capn1, Calpain-1 catalytic subunit, Danio rerio

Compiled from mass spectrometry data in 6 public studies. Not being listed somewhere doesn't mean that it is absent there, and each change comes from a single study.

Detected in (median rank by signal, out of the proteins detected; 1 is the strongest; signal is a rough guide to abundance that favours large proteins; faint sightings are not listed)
- sperm; rank 820 of 4700 (1 study)
- liver; rank 1200 of 5200 (1 study)
- larva; rank 1900 of 6000 (1 study)
- atrium; rank 1900 of 5300 (1 study)
- ventricle; rank 2400 of 5000 (1 study)
- PAC2 cells; rank 4300 of 6400 (1 study)
- embryo; rank 4900 of 7700 (1 study)

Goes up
- zebrafish PAC2 embryonic cell line cultured cells; day 28 (late stationary phase) vs day 4 (early exponential phase): 1.9-fold (n=3)
- zebrafish PAC2 embryonic cell line cultured cells; day 18 (early stationary phase) vs day 7 (mid-exponential phase): 2.1-fold (n=3)